Homo sapiens GINS1 (DNA replication complex GINS protein PSF1) [Q14691] (entries 1 to 168 of 337)

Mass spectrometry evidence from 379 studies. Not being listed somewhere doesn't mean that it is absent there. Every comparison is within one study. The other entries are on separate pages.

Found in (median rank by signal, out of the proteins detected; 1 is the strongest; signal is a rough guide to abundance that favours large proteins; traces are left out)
colon cancer cells | #1300 of 6100 (1 study)
neuroblastoma cells | #1000 of 1600 (1 study)
cervical squamous cell carcinoma cells | #2100 of 6300 (1 study)
HMC3 cells | #2500 of 8200 (1 study)
neural stem cells | #2700 of 8400 (2 studies, 2600 to 2800)
embryoid bodies | #2500 of 7200 (1 study)
prostate cancer cells | #2900 of 9600 (1 study)
T cells | #1900 of 4400 (3 studies, 1500 to 3700)
HEK293 Flp-In cells | #2700 of 8400 (1 study)
MEL202 R625G-DEG cells | #2700 of 7900 (1 study)
RD cells (Homo sapiens with Enterovirus A71) | #1600 of 2600 (1 study)
iPSC-derived dopaminergic neurons | #2900 of 8800 (1 study)
induced pluripotent stem cells | #2800 of 7800 (11 studies, middle half 2600 to 3100)
293T cells (Homo sapiens with Severe acute respiratory syndrome coronavirus 2) | #2700 of 7600 (1 study)
Jurkat cells | #2500 of 6500 (15 studies, middle half 1800 to 3100)
blastocyst | #2400 of 5800 (1 study)
MOLT-4 cells | #2400 of 5600 (2 studies, 2200 to 2500)
293T cells | #2800 of 7600 (1 study)
trophectoderm-like cells | #3000 of 8600 (1 study)
A2780 cells | #2800 of 7600 (2 studies, 2500 to 3100)
Caco-2 cells | #2700 of 6800 (3 studies, 2600 to 3600)
H460 cells | #2600 of 6500 (1 study)
SK-MEL-2 cells | #2700 of 6600 (1 study)
soleus muscle | #2500 of 5800 (1 study)
GSC456 glioblastoma stem cells | #2800 of 7000 (1 study)
EA.hy926 cells | #3000 of 7900 (2 studies, 2800 to 3100)
HEK293T cells | #2500 of 5700 (30 studies, middle half 2000 to 3100)
2-cell embryo | #2700 of 6100 (1 study)
MV4-11 cells | #2900 of 7400 (3 studies, 2700 to 4800)
embryonic stem cells | #3100 of 8100 (4 studies, 2800 to 4800)
iPSC-derived neurons | #3000 of 7500 (2 studies, 2000 to 4100)
mobilized peripheral blood CD34+ cells | #3200 of 8300 (1 study)
LPS141 cells | #2900 of 6600 (1 study)
T-REx-293 cells | #3000 of 7100 (2 studies, 2400 to 3600)
Hs 578T cells | #2600 of 5500 (1 study)
AML cells | #2800 of 6200 (2 studies, 1900 to 3700)
pluripotent stem cells | #2700 of 5600 (1 study)
PNT1A cells | #2600 of 5300 (1 study)
MD55A3 cells | #3100 of 7700 (1 study)
HPB-ALL cells | #2000 of 3200 (1 study)
HaCaT cells (Homo sapiens with Human alphaherpesvirus 1) | #2900 of 6600 (1 study)
EBC-1 cells | #3000 of 7100 (1 study)
T47D cells | #2800 of 5900 (1 study)
ovarian clear cell carcinoma cells | #2800 of 6100 (1 study)
ALL-SIL cells | #2100 of 3300 (1 study)
OVCAR-8 cells | #2900 of 6300 (2 studies, 2500 to 3200)
SK-OV-3 cells | #2300 of 3900 (1 study)
naive pluripotent stem cells | #2400 of 4300 (1 study)
HL-60 cells | #2700 of 5600 (2 studies, 2000 to 3400)
OECM-1 cells | #3000 of 6700 (1 study)
OCI-AML3 cells | #2400 of 4300 (1 study)
RKO cells | #3100 of 7100 (4 studies, 2400 to 4100)
SUP-T1 cells | #2100 of 3100 (1 study)
HAP1 cells | #3100 of 7100 (10 studies, middle half 2500 to 3800)
A673 cells | #2900 of 5900 (2 studies, 1500 to 4200)
HEK293 cells | #3100 of 7100 (27 studies, middle half 2600 to 3700)
stem cell-derived cerebral organoids | #2800 of 5600 (1 study)
NALM-6 cells | #3400 of 8100 (1 study)
OE33 cells | #2800 of 5500 (1 study)
BLM cells | #3300 of 7700 (1 study)
lymphoma cell lines | #3700 of 9100 (1 study)
A549-ACE2 cells | #2900 of 5700 (3 studies, 2500 to 3900)
CD8+ CAR-T cells | #3100 of 6400 (1 study)
Huh7 cells | #3300 of 7600 (7 studies, 2800 to 4100)
Huh7 cells (Homo sapiens with Severe acute respiratory syndrome coronavirus 2) | #3300 of 7600 (1 study)
A431 cells | #3000 of 6200 (2 studies, 2700 to 3400)
A549-hACE2 cells (Homo sapiens with Severe acute respiratory syndrome coronavirus 2) | #3200 of 6700 (1 study)
22Rv1 cells | #3000 of 6000 (5 studies, 2400 to 3300)
PEER cells | #2300 of 3400 (1 study)
pancreatic stellate cells | #2500 of 4200 (1 study)
HepG2 cells | #3600 of 8200 (9 studies, middle half 3300 to 4700)
A549-ACE2 cells (Homo sapiens with Severe acute respiratory syndrome coronavirus 2) | #2800 of 5200 (3 studies, 2500 to 2900)
CCRF-CEM cells | #2400 of 3600 (1 study)
hematopoietic stem cells | #2300 of 3500 (1 study)
SNU-C5 cells (Homo sapiens with Escherichia coli) | #3800 of 9100 (1 study)
P12-ICHIKAWA cells | #2300 of 3300 (1 study)
A549-hACE2 cells | #3300 of 6700 (1 study)
LOUCY cells | #2400 of 3600 (1 study)
NT2-D1 cells | #2800 of 4800 (1 study)
HCT-15 cells | #2900 of 5400 (1 study)
neural progenitor cells | #3400 of 7300 (3 studies, 2100 to 3600)
HUVEC-CS cells | #3100 of 5900 (1 study)
SNU-C5 cells | #3600 of 8000 (1 study)
Expi293F cells | #2400 of 3400 (1 study)
Flp-In 293 cells | #3600 of 7700 (1 study)
Caco-2 cells (Homo sapiens with Severe acute respiratory syndrome coronavirus 2) | #3500 of 7400 (1 study)
SUM159PT cells | #3200 of 6000 (2 studies, 2900 to 3400)
AC16 cells | #3300 of 6500 (2 studies, 2700 to 3900)
iPSC-derived cardiomyocyte differentiation culture | #2700 of 4400 (1 study)
C-28/I2 cells | #2500 of 3800 (1 study)
HEK293T cells (Homo sapiens with Severe acute respiratory syndrome coronavirus 2) | #3000 of 5200 (1 study)
iPSC-derived midbrain progenitor cells | #3400 of 6700 (1 study)
IMR-90 cells | #3600 of 7500 (1 study)
DLD-1 cells | #4000 of 9300 (2 studies, 3900 to 4100)
OPM-2 cells | #3800 of 8100 (1 study)
SK-MEL-147 cells | #3700 of 8000 (1 study)
U2OS cells | #3400 of 6700 (11 studies, middle half 3100 to 3800)
QBI-293 cells | #3500 of 7000 (1 study)
A549 cells | #3600 of 7400 (16 studies, middle half 3200 to 3800)
NCI-H1975 cells | #3800 of 7900 (1 study)
THP-1 cells | #3500 of 6600 (2 studies, 3000 to 3900)
ERα-CALUX cells | #3000 of 4700 (1 study)
MIA PaCa-2 cells | #3200 of 5600 (6 studies, 3100 to 3700)
NCI-H1568 cells | #3700 of 7200 (1 study)
Ramos cells | #3500 of 6600 (3 studies, 3100 to 3900)
SK-N-BE(2) cells | #3500 of 6600 (2 studies, 3200 to 3800)
LP-1 cells | #3900 of 8100 (1 study)
BJ-5ta cells | #3500 of 6400 (1 study)
TEX cells | #3600 of 6800 (1 study)
NCI-H2030 cells | #3400 of 6200 (1 study)
HaCaT cells | #4000 of 8400 (3 studies, 2900 to 4100)
RCC4 cells | #3500 of 6300 (1 study)
GAMG cells | #3700 of 7400 (1 study)
K562 cells | #3700 of 6900 (12 studies, middle half 3300 to 4000)
CD4+ T cells | #3900 of 7700 (2 studies, 3600 to 4200)
MCF-7 cells | #3900 of 7600 (10 studies, middle half 3100 to 4500)
SK-N-BE(2) cells (Homo sapiens with Human alphaherpesvirus 3) | #3300 of 5600 (1 study)
HK-2 cells (Homo sapiens with Severe acute respiratory syndrome coronavirus 2) | #2900 of 4300 (1 study)
CD4+ CAR-T cells | #3200 of 5100 (1 study)
Ewing sarcoma xenograft tumors (Homo sapiens with Mus musculus) | #3400 of 5600 (1 study)
143B cells | #3000 of 4500 (1 study)
JeKo-1 cells | #3400 of 5500 (1 study)
Huh7 xenograft tumor (Homo sapiens with Mus musculus) | #3000 of 4400 (1 study)
LS1034 cells | #4000 of 7900 (1 study)
1321N1 cells | #4700 of 11000 (1 study)
MelJuSo cells | #3700 of 6700 (1 study)
hESC-derived organoids | #3900 of 7200 (1 study)
A549 cells (Homo sapiens with Influenza A virus) | #3800 of 7100 (4 studies, 2600 to 4900)
HCT116 cells | #3800 of 6700 (13 studies, middle half 3400 to 4200)
H441 cells | #4100 of 7700 (2 studies, 4000 to 4100)
U1 cells (Homo sapiens with Human immunodeficiency virus 1) | #3700 of 6400 (1 study)
germinal vesicle oocytes | #3600 of 6000 (1 study)
Merkel cell carcinoma xenograft tumor (Homo sapiens with Mus musculus) | #4800 of 11000 (1 study)
HMy2.C1R cells | #4100 of 7700 (1 study)
melanoma cells | #4000 of 7400 (1 study)
A549 cells (Homo sapiens with Influenza B virus) | #3400 of 5300 (1 study)
DU145 cells | #3600 of 6000 (1 study)
LS180 cells | #4900 of 11000 (1 study)
Kasumi-1 cells | #3100 of 4500 (1 study)
brain organoids (Homo sapiens with Oropouche virus) | #3400 of 5200 (1 study)
glioma stem cells | #4400 of 8500 (2 studies, 4100 to 4600)
induced neurons | #4300 of 8100 (2 studies, 3500 to 5000)
GP2d cells | #3700 of 6200 (1 study)
telencephalic organoids | #3600 of 5900 (1 study)
A375R cells | #3600 of 5600 (1 study)
MDA-MB-231 cells | #3800 of 6400 (9 studies, middle half 3100 to 5100)
giant cell tumor of bone cells | #4000 of 7000 (1 study)
LM2 cells | #4100 of 7400 (1 study)
BT-549 cells | #4100 of 7500 (1 study)
SKOV3-IP1 cells | #3800 of 6300 (1 study)
KYSE-270 cells | #4400 of 8300 (1 study)
medulloblastoma | #4100 of 7200 (1 study)
RC-K8 cells | #4200 of 7800 (1 study)
SK-MEL-28 cells | #5000 of 11000 (1 study)
Calu-3 cells (Homo sapiens with Severe acute respiratory syndrome coronavirus 2) | #4200 of 7400 (1 study)
MDA-MB-468 cells | #4500 of 8800 (2 studies, 3900 to 5200)
leukemic stem/progenitor cells | #4300 of 7800 (1 study)
JJN-3 cells | #4500 of 8400 (1 study)
U-937 cells | #3900 of 6400 (3 studies, 3900 to 4100)
LX-2 cells | #4200 of 7300 (2 studies, 3700 to 4700)
HT-1080 cells | #4500 of 8500 (2 studies, 4000 to 5100)
osteosarcoma cells | #4200 of 7100 (1 study)
iPSC-derived cardiomyocytes | #4700 of 8600 (2 studies, 4200 to 5100)
RS4;11 cells | #3800 of 5800 (1 study)
Calu-3 cells | #4300 of 7400 (1 study)
A375 cells | #4000 of 6200 (9 studies, middle half 3900 to 4500)
MCF7 and T47D cells | #4400 of 7400 (1 study)
VL-17A cells | #4000 of 6100 (1 study)